# NDUFA11, NADH dehydrogenase [ubiquinone] 1 alpha subcomplex subunit 11 in Macaca mulatta [H9EXV7]

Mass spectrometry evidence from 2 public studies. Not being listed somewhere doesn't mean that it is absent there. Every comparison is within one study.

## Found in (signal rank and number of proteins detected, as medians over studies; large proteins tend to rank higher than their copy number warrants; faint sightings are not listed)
  heart [rank 270 of 3300 (1 study)]
  kidney [rank 540 of 5900 (1 study)]
  supramarginal gyrus [rank 580 of 6200 (1 study)]
  hippocampus [rank 610 of 5800 (1 study)]
  adrenal gland [rank 750 of 7100 (1 study)]
  frontal pole [rank 690 of 6000 (1 study)]
  superior temporal gyrus [rank 800 of 6000 (1 study)]
  hypothalamus [rank 1000 of 6100 (1 study)]
  skeletal muscle [rank 610 of 2000 (1 study)]
  duodenum [rank 1100 of 5900 (1 study)]
  cecum [rank 1300 of 6500 (1 study)]
  fallopian tube [rank 1400 of 6400 (1 study)]
  pancreas [rank 1300 of 5300 (1 study)]
  lung [rank 1600 of 6200 (1 study)]
  thymus [rank 1800 of 6800 (1 study)]
  ileocecum [rank 1700 of 5300 (1 study)]
  aortic arch [rank 1700 of 4800 (1 study)]
  primary visual cortex [rank 850 of 1200 (1 study)]
  pituitary gland [rank 2500 of 7200 (1 study)]
  liver [rank 2100 of 4900 (1 study)]
  carotid artery [rank 2300 of 4500 (1 study)]
  thyroid gland [rank 2900 of 5000 (1 study)]